## ppiA (Peptidyl-prolyl cis-trans isomerase), Ixodes ricinus [A0A0K8R8H4]

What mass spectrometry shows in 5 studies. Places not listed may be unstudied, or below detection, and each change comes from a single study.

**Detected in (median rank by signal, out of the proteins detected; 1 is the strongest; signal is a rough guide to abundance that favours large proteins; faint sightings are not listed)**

midgut [no. 3 of 620 (4 studies, 2 to 16)]
hemocytes [no. 22 of 220 (1 study)]

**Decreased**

fully fed vs unfed, in midgut of Ixodes ricinus nymphs: 2.3-fold (n=3)
5 days of feeding vs unfed, in midgut of adult female Ixodes ricinus ticks: 2.2-fold (n=3)
blood feeding vs serum feeding, in midgut of Ixodes ricinus nymphs: 2.5-fold (n=3)